Caenorhabditis elegans F11G11.7 (J domain-containing protein)

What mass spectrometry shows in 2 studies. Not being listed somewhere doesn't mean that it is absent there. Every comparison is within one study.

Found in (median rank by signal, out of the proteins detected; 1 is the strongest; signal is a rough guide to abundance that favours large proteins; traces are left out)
L4 larva | #1500 of 6000 (1 study)
whole body | #2100 of 5800 (2 studies, 1500 to 2800)

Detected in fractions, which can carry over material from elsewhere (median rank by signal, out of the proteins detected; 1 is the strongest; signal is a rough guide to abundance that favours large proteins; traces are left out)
L4 larva, mitochondria | #1700 of 5900 (1 study)